## Staphylococcus aureus glpQ (Glycerophosphoryl diester phosphodiesterase)

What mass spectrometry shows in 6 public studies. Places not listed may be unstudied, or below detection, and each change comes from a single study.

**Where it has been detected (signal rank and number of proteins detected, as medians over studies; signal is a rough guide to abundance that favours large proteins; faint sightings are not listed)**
• cultured cells | no. 780 of 1600 (2 studies, 570 to 990)

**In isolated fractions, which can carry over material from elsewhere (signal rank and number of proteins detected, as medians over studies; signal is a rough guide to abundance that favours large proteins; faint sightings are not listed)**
• cultured cells, culture medium | no. 90 of 950 (2 studies, 76 to 100)

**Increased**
• 6 µM L15 (5 h) vs DMSO, in Staphylococcus aureus USA300 Lac (JE2) cells: 1.5x (n=4)
• 6 h vs 3 h of growth, in secreted proteins from Staphylococcus aureus USA300 LAC cultures grown in TSB: 4.2x (n=4)
• 16 h vs 3 h of growth, in secreted proteins from Staphylococcus aureus USA300 LAC cultures grown in TSB: 2.9x (n=4)
• growth in milk vs growth on bovine serum, in Staphylococcus aureus JE2 (MRSA) cultures grown on agar: 62x (n=5)

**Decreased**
• xdrA mutant vs wild type, mid-exponential phase (5 h), in secreted proteins (TCA-precipitated culture supernatant) of Staphylococcus aureus USA300 LAC grown in TSB for 5 h: 2.3x (n=3)
• crizotinib (0.5x MIC, 2 h) vs untreated, in S. aureus Newman cultured in TSB: 4.2x (n=3)
• cefazolin (16 µg/mL) vs untreated, in Staphylococcus aureus USA300 JE2 cultures in BHI broth: 2.9x (n=3)
• growth on bovine serum vs growth on BHI, in Staphylococcus aureus JE2 (MRSA) cultures grown on agar: 43x (n=5)